Title: PE O-20:0_18:1

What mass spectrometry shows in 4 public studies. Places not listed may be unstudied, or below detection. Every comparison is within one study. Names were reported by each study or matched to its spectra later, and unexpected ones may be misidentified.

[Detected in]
- whole body (Haemonchus contortus)  1 study
- HCT116 spheroids (Homo sapiens)  1 study
- HT-29 spheroids (Homo sapiens)  1 study
- adrenal gland (Mus musculus)  1 study
- brown adipose tissue (Mus musculus)  1 study
- small intestine (Mus musculus)  1 study
- bone marrow myeloid cells (Mus musculus)  1 study